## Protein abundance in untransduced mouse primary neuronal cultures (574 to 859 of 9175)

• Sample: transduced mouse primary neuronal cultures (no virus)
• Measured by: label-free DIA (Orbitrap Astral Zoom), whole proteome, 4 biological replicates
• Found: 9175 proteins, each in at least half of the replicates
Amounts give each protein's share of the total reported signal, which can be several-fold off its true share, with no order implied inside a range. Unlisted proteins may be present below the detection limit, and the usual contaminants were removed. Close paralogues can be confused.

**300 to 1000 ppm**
symbol	accession	description
Add1	Q9QYC0	Alpha-adducin
Aldh5a1	Q8BWF0	Succinate-semialdehyde dehydrogenase, mitochondrial
Amph	Q7TQF7	Amphiphysin
Ank2	Q8C8R3	Ankyrin-2
Arl8b	Q9CQW2	ADP-ribosylation factor-like protein 8B
Atxn10	P28658	Ataxin-10
Bin1	O08539	Myc box-dependent-interacting protein 1
Cand1	Q6ZQ38	Cullin-associated NEDD8-dissociated protein 1
Celf2	Q9Z0H4	CUGBP Elav-like family member 2
Cfl2	P45591	Cofilin-2
Ckmt1	P30275	Creatine kinase U-type, mitochondrial
Ctsb	P10605	Cathepsin B
Ctsd	P18242	Cathepsin D
Cul4b	A2A432	Cullin-4B
Dad1	P61804	Dolichyl-diphosphooligosaccharide--protein glycosyltransferase subunit DAD1
Ddx39b	Q9Z1N5	Spliceosome RNA helicase Ddx39b
Dhcr7	O88455	7-dehydrocholesterol reductase
Dnttip2	Q8R2M2	Deoxynucleotidyltransferase terminal-interacting protein 2
Dst	Q91ZU6	Dystonin
Edc3	Q8K2D3	Enhancer of mRNA-decapping protein 3
Exoc1	Q8R3S6	Exocyst complex component 1
Fabp3	P11404	Fatty acid-binding protein, heart
Gapvd1	Q6PAR5	GTPase-activating protein and VPS9 domain-containing protein 1
Glud1	P26443	Glutamate dehydrogenase 1, mitochondrial
Gmpr	Q9DCZ1	GMP reductase 1
Gpc2	Q8BKV1	Glypican-2
Gtf2i	Q9ESZ8	General transcription factor II-I
Hacd3	Q8K2C9	Very-long-chain (3R)-3-hydroxyacyl-CoA dehydratase 3
Hapln1	Q9QUP5	Hyaluronan and proteoglycan link protein 1
Hnrnph1	O35737	Heterogeneous nuclear ribonucleoprotein H
Hnrnpul2	Q00PI9	Heterogeneous nuclear ribonucleoprotein U-like protein 2
Ilf2	Q9CXY6	Interleukin enhancer-binding factor 2
Ina	P46660	Alpha-internexin
Kpnb1	P70168	Importin subunit beta-1
Lancl2	Q9JJK2	LanC-like protein 2
Lrp1	Q91ZX7	Prolow-density lipoprotein receptor-related protein 1
Lypla2	Q9WTL7	Acyl-protein thioesterase 2
Mapre2	Q8R001	Microtubule-associated protein RP/EB family member 2
Nap1l1	P28656	Nucleosome assembly protein 1-like 1
Ndufa10	Q99LC3	NADH dehydrogenase [ubiquinone] 1 alpha subcomplex subunit 10, mitochondrial
Ndufa8	Q9DCJ5	NADH dehydrogenase [ubiquinone] 1 alpha subcomplex subunit 8
Ndufb9	Q9CQJ8	NADH dehydrogenase [ubiquinone] 1 beta subcomplex subunit 9
Negr1	Q80Z24	Neuronal growth regulator 1
Npepps	Q11011	Puromycin-sensitive aminopeptidase
Oat	P29758	Ornithine aminotransferase, mitochondrial
Ola1	Q9CZ30	Obg-like ATPase 1
Pa2g4	P50580	Proliferation-associated protein 2G4
Pfkm	P47857	ATP-dependent 6-phosphofructokinase, muscle type
Ppib	P24369	Peptidyl-prolyl cis-trans isomerase B
Ppp1ca	P62137	Serine/threonine-protein phosphatase PP1-alpha catalytic subunit
Praf2	Q9JIG8	PRA1 family protein 2
Prdx3	P20108	Thioredoxin-dependent peroxide reductase, mitochondrial
Psmb4	P99026	Proteasome subunit beta type-4
Psmc1	P62192	26S proteasome regulatory subunit 4
Psmc6	P62334	26S proteasome regulatory subunit 10B
Psmd12	Q9D8W5	26S proteasome non-ATPase regulatory subunit 12
Psmd14	O35593	26S proteasome non-ATPase regulatory subunit 14
Psmd7	P26516	26S proteasome non-ATPase regulatory subunit 7
Purb	O35295	Transcriptional regulator protein Pur-beta
Rab5c	P35278	Ras-related protein Rab-5C
Rps19	Q9CZX8	Small ribosomal subunit protein eS19
Rps27	Q6ZWU9	Small ribosomal subunit protein eS27
Sec22b	O08547	Vesicle-trafficking protein SEC22b
Set	Q9EQU5	Protein SET
Slc32a1	O35633	Vesicular inhibitory amino acid transporter
Slc39a10	Q6P5F6	Zinc transporter ZIP10
Snrpc	Q62241	U1 small nuclear ribonucleoprotein C
Snrpd2	P62317	Small nuclear ribonucleoprotein Sm D2
Snx3	O70492	Sorting nexin-3
Spcs2	Q9CYN2	Signal peptidase complex subunit 2
Sptlc1	O35704	Serine palmitoyltransferase 1
Suclg1	Q9WUM5	Succinate--CoA ligase [ADP/GDP-forming] subunit alpha, mitochondrial
Taldo1	Q93092	Transaldolase
Tmed2	Q9R0Q3	Transmembrane emp24 domain-containing protein 2
Uba2	Q9Z1F9	SUMO-activating enzyme subunit 2
Usp5	P56399	Ubiquitin carboxyl-terminal hydrolase 5
Vim	P20152	Vimentin
Vps29	Q9QZ88	Vacuolar protein sorting-associated protein 29
Yars1	Q91WQ3	Tyrosine--tRNA ligase, cytoplasmic
Zfr2	Zfr2	

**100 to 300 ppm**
gene	accession	description
Acat2	Q8CAY6	Acetyl-CoA acetyltransferase, cytosolic
Actn4	P57780	Alpha-actinin-4
Adcy2	Q80TL1	Adenylate cyclase type 2
Add2	Q9QYB8	Beta-adducin
Adh5	P28474	Alcohol dehydrogenase class-3
Ahcy	P50247	Adenosylhomocysteinase
Ahsa1	Q8BK64	Activator of 90 kDa heat shock protein ATPase homolog 1
Alg2	Q9DBE8	Alpha-1,3/1,6-mannosyltransferase ALG2
Anxa7	Q07076	Annexin A7
Ap1m1	P35585	AP-1 complex subunit mu-1
Arl3	Q9WUL7	ADP-ribosylation factor-like protein 3
Arl6ip5	Q8R5J9	PRA1 family protein 3
Armc1	Q9D7A8	Armadillo repeat-containing protein 1
Asphd1	Q2TA57	Aspartate beta-hydroxylase domain-containing protein 1
Atic	Q9CWJ9	Bifunctional purine biosynthesis protein ATIC
Atp2a2	O55143	Sarcoplasmic/endoplasmic reticulum calcium ATPase 2
Atp2b2	Q9R0K7	Plasma membrane calcium-transporting ATPase 2
Bri3bp	Q8BXV2	BRI3-binding protein
Brsk1	Q5RJI5	Serine/threonine-protein kinase BRSK1
Bzw1	Q9CQC6	eIF5-mimic protein 2
Cadps	Q80TJ1	Calcium-dependent secretion activator 1
Camk2d	Q6PHZ2	Calcium/calmodulin-dependent protein kinase type II subunit delta
Caprin1	Q60865	Caprin-1
Carhsp1	Q9CR86	Calcium-regulated heat stable protein 1
Cd47	Q61735	Leukocyte surface antigen CD47
Cdc23	Q8BGZ4	Cell division cycle protein 23 homolog
Cdipt	Q8VDP6	CDP-diacylglycerol--inositol 3-phosphatidyltransferase
Cds2	Q99L43	Phosphatidate cytidylyltransferase 2
Chchd3	Q9CRB9	MICOS complex subunit Mic19
Chtop	Q9CY57	Chromatin target of PRMT1 protein
Clpp	O88696	ATP-dependent Clp protease proteolytic subunit, mitochondrial
Cnot1	Q6ZQ08	CCR4-NOT transcription complex subunit 1
Cop1	Q9R1A8	E3 ubiquitin-protein ligase COP1
Cops4	O88544	COP9 signalosome complex subunit 4
Cse1l	Q9ERK4	Exportin-2
Csnk2b	P67871	Casein kinase II subunit beta
Ctps1	P70698	CTP synthase 1
Cttnbp2	B9EJA2	Cortactin-binding protein 2
Cyfip2	Q5SQX6	Cytoplasmic FMR1-interacting protein 2
Cyria	Q8BHZ0	CYFIP-related Rac1 interactor A
Dars1	Q922B2	Aspartate--tRNA ligase, cytoplasmic
Dcakd	Q8BHC4	Dephospho-CoA kinase domain-containing protein
Ddah1	Q9CWS0	N(G),N(G)-dimethylarginine dimethylaminohydrolase 1
Ddost	O54734	Dolichyl-diphosphooligosaccharide--protein glycosyltransferase 48 kDa subunit
Dnaja1	P63037	DnaJ homolog subfamily A member 1
Dnaja2	Q9QYJ0	DnaJ homolog subfamily A member 2
Dnajc11	Q5U458	DnaJ homolog subfamily C member 11
Dnajc5	P60904	DnaJ homolog subfamily C member 5
Dnajc6	Q80TZ3	Auxilin
Dph2	Q9CR25	2-(3-amino-3-carboxypropyl)histidine synthase subunit 2
Dtd1	Q9DD18	D-aminoacyl-tRNA deacylase 1
Dync1i2	O88487	Cytoplasmic dynein 1 intermediate chain 2
Dzip3	Q7TPV2	E3 ubiquitin-protein ligase DZIP3
Eea1	Q8BL66	Early endosome antigen 1
Eef1b	O70251	Elongation factor 1-beta
Eef1e1	Q9D1M4	Eukaryotic translation elongation factor 1 epsilon-1
Ehd1	Q9WVK4	EH domain-containing protein 1
Ehd3	Q9QXY6	EH domain-containing protein 3
Eif2s2	Q99L45	Eukaryotic translation initiation factor 2 subunit 2
Eif3e	P60229	Eukaryotic translation initiation factor 3 subunit E
Elavl1	P70372	ELAV-like protein 1
Elavl3	Q60900	ELAV-like protein 3
Erc1	Q99MI1	ELKS/Rab6-interacting/CAST family member 1
Ergic1	Q9DC16	Endoplasmic reticulum-Golgi intermediate compartment protein 1
Erlin2	Q8BFZ9	Erlin-2
Etfb	Q9DCW4	Electron transfer flavoprotein subunit beta
Exoc7	O35250	Exocyst complex component 7
Fam98b	Q80VD1	Protein FAM98B
Fhl2	O70433	Four and a half LIM domains protein 2
G3bp2	P97379	Ras GTPase-activating protein-binding protein 2
Gaa	P70699	Lysosomal alpha-glucosidase
Gad1	P48318	Glutamate decarboxylase 1
Ganab	Q8BHN3	Neutral alpha-glucosidase AB
Gap43	P06837	Neuromodulin
Gas7	Q60780	Growth arrest-specific protein 7
Gatd3	Q9D172	Glutamine amidotransferase-like class 1 domain-containing protein 3, mitochondrial
Gcc1	Q9D4H2	GRIP and coiled-coil domain-containing protein 1
Gcc2	Q8CHG3	GRIP and coiled-coil domain-containing protein 2
Gdap1	O88741	Ganglioside-induced differentiation-associated protein 1
Gdap1l1	Q8VE33	Ganglioside-induced differentiation-associated protein 1-like 1
Gdpd1	Q9CRY7	Lysophospholipase D GDPD1
Gga2	Q6P5E6	ADP-ribosylation factor-binding protein GGA2
Glod4	Q9CPV4	Glyoxalase domain-containing protein 4
Gmps	Q3THK7	GMP synthase [glutamine-hydrolyzing]
Gna11	P21278	Guanine nucleotide-binding protein subunit alpha-11
Gnas	Gnas	
Gnb4	P29387	Guanine nucleotide-binding protein subunit beta-4
Gpc1	Q9QZF2	Glypican-1
Gpd2	Q64521	Glycerol-3-phosphate dehydrogenase, mitochondrial
Gpsm1	Q6IR34	G-protein-signaling modulator 1
Gsk3b	Q9WV60	Glycogen synthase kinase-3 beta
Gstm1	P10649	Glutathione S-transferase Mu 1
H1-1	P43275	Histone H1.1
Hnrnpab	Q99020	Heterogeneous nuclear ribonucleoprotein A/B
Hnrnpc	Q9Z204	Heterogeneous nuclear ribonucleoproteins C1/C2
Hsd17b10	O08756	3-hydroxyacyl-CoA dehydrogenase type-2
Hsdl1	Q8BTX9	Inactive hydroxysteroid dehydrogenase-like protein 1
Iars1	Q8BU30	Isoleucine--tRNA ligase, cytoplasmic
Ikbkb	O88351	Inhibitor of nuclear factor kappa-B kinase subunit beta
Kif2a	P28740	Kinesin-like protein KIF2A
Lasp1	Q61792	LIM and SH3 domain protein 1
Letm1	Q9Z2I0	Mitochondrial proton/calcium exchanger protein
Lmnb1	P14733	Lamin-B1
Lrrc8a	Q80WG5	Volume-regulated anion channel subunit LRRC8A
Map1a	Q9QYR6	Microtubule-associated protein 1A
Map1lc3b	Q9CQV6	Microtubule-associated protein 1 light chain 3 beta
Map2k1	P31938	Dual specificity mitogen-activated protein kinase kinase 1
Map7d2	A2AG50	MAP7 domain-containing protein 2
Mapk3	Q63844	Mitogen-activated protein kinase 3
Mapre3	Q6PER3	Microtubule-associated protein RP/EB family member 3
Mif	P34884	Macrophage migration inhibitory factor
Mink1	Q9JM52	Misshapen-like kinase 1
Mocs3	A2BDX3	Adenylyltransferase and sulfurtransferase MOCS3
Mrps26	Q80ZS3	Small ribosomal subunit protein mS26
Napa	Q9DB05	Alpha-soluble NSF attachment protein
Nav1	Q8CH77	Neuron navigator 1
Nbea	Q9EPN1	Neurobeachin
Nckap1	P28660	Nck-associated protein 1
Ndufa12	Q7TMF3	NADH dehydrogenase [ubiquinone] 1 alpha subcomplex subunit 12
Ndufa9	Q9DC69	NADH dehydrogenase [ubiquinone] 1 alpha subcomplex subunit 9, mitochondrial
Ndufc2	Q9CQ54	NADH dehydrogenase [ubiquinone] 1 subunit C2
Ndufs1	Q91VD9	NADH-ubiquinone oxidoreductase 75 kDa subunit, mitochondrial
Ndufs2	Q91WD5	NADH dehydrogenase [ubiquinone] iron-sulfur protein 2, mitochondrial
Ndufs7	Q9DC70	NADH dehydrogenase [ubiquinone] iron-sulfur protein 7, mitochondrial
Nfu1	Q9QZ23	NFU1 iron-sulfur cluster scaffold homolog, mitochondrial
Nipsnap2	O55126	Protein NipSnap homolog 2
Nup155	Q99P88	Nuclear pore complex protein Nup155
Nup58	Q8R332	Nucleoporin p58/p45
Nup98	Q6PFD9	Nuclear pore complex protein Nup98-Nup96
Pabpc1	P29341	Polyadenylate-binding protein 1
Pafah1b2	Q61206	Platelet-activating factor acetylhydrolase IB subunit alpha2
Palm	Q9Z0P4	Paralemmin-1
Pcdhga1	Pcdhga1	
Pcmt1	P23506	Protein-L-isoaspartate(D-aspartate) O-methyltransferase
Pdcd11	Q6NS46	Protein RRP5 homolog
Pgd	Q9DCD0	6-phosphogluconate dehydrogenase, decarboxylating
Plgrkt	Q9D3P8	Plasminogen receptor (KT)
Ppa1	Q9D819	Inorganic pyrophosphatase
Ppfia2	Q8BSS9	Liprin-alpha-2
Ppm1a	P49443	Protein phosphatase 1A
Ppp1r7	Q3UM45	Protein phosphatase 1 regulatory subunit 7
Ppp2r5d	Ppp2r5d	
Prep	Q9QUR6	Prolyl endopeptidase
Prkaca	P05132	cAMP-dependent protein kinase catalytic subunit alpha
Prkcb	P68404	Protein kinase C beta type
Psip1	Q99JF8	PC4 and SFRS1-interacting protein
Psma2	P49722	Proteasome subunit alpha type-2
Psma5	Q9Z2U1	Proteasome subunit alpha type-5
Psmb1	O09061	Proteasome subunit beta type-1
Psmb7	P70195	Proteasome subunit beta type-7
Psmc3	O88685	26S proteasome regulatory subunit 6A
Psmc4	P54775	26S proteasome regulatory subunit 6B
Psmd1	Q3TXS7	26S proteasome non-ATPase regulatory subunit 1
Psmd3	P14685	26S proteasome non-ATPase regulatory subunit 3
Ptges3	Q9R0Q7	Prostaglandin E synthase 3
Ptpa	P58389	Serine/threonine-protein phosphatase 2A activator
Qdpr	Q8BVI4	Dihydropteridine reductase
Rab1b	Q9D1G1	Ras-related protein Rab-1B
Rab35	Q6PHN9	Ras-related protein Rab-35
Rab5b	P61021	Ras-related protein Rab-5B
Rbl2	Q64700	Retinoblastoma-like protein 2
Rheb	Q921J2	GTP-binding protein Rheb
Rpl37a	P61514	Large ribosomal subunit protein eL43
Rpn2	Q9DBG6	Dolichyl-diphosphooligosaccharide--protein glycosyltransferase subunit 2
Rps27a	P62983	Ubiquitin-ribosomal protein eS31 fusion protein
Rps29	P62274	Small ribosomal subunit protein uS14
Sf1	Q64213	Splicing factor 1
Sf3b2	Q3UJB0	Splicing factor 3B subunit 2
Sh2b2	Q9JID9	SH2B adapter protein 2
Slc7a5	Q9Z127	Large neutral amino acids transporter small subunit 1
Smap1	Q91VZ6	Stromal membrane-associated protein 1
Smg5	Q6ZPY2	Nonsense-mediated mRNA decay factor SMG5
Snrpa	Q62189	U1 small nuclear ribonucleoprotein A
Snrpd1	P62315	Small nuclear ribonucleoprotein Sm D1
Snx12	O70493	Sorting nexin-12
Spcs1	Q9D958	Signal peptidase complex subunit 1
Srcin1	Q9QWI6	SRC kinase signaling inhibitor 1
Srm	Q64674	Spermidine synthase
Srprb	P47758	Signal recognition particle receptor subunit beta
Srrt	Q99MR6	Serrate RNA effector molecule homolog
Stt3b	Q3TDQ1	Dolichyl-diphosphooligosaccharide--protein glycosyltransferase subunit STT3B
Synj1	Q8CHC4	Synaptojanin-1
Tbc1d10a	P58802	TBC1 domain family member 10A
Tecr	Q9CY27	Very-long-chain enoyl-CoA reductase
Tfrc	Q62351	Transferrin receptor protein 1
Tmed9	Q99KF1	Transmembrane emp24 domain-containing protein 9
Tmem208	Q9CR96	Transmembrane protein 208
Tmem65	Q4VAE3	Transmembrane protein 65
Tmx3	Q8BXZ1	Protein disulfide-isomerase TMX3
Tomm22	Q9CPQ3	Mitochondrial import receptor subunit TOM22 homolog
Tomm40	Q9QYA2	Mitochondrial import receptor subunit TOM40 homolog
Trappc1	Q5NCF2	Trafficking protein particle complex subunit 1
Tsg101	Q61187	Tumor susceptibility gene 101 protein
Txn	P10639	Thioredoxin
U2af1	Q9D883	Splicing factor U2AF 35 kDa subunit
Ube2d3	P61079	Ubiquitin-conjugating enzyme E2 D3
Usp14	Q9JMA1	Ubiquitin carboxyl-terminal hydrolase 14
Usp4	P35123	Ubiquitin carboxyl-terminal hydrolase 4
Usp7	Q6A4J8	Ubiquitin carboxyl-terminal hydrolase 7
Usp8	Q80U87	Ubiquitin carboxyl-terminal hydrolase 8
Vapb	Q9QY76	Vesicle-associated membrane protein-associated protein B
Vkorc1l1	Q6TEK5	Vitamin K epoxide reductase complex subunit 1-like protein 1
Wars1	P32921	Tryptophan--tRNA ligase, cytoplasmic
Ybx1	P62960	Y-box-binding protein 1
Zmym4	A2A791	Zinc finger MYM-type protein 4
Znf598	Q80YR4	E3 ubiquitin-protein ligase ZNF598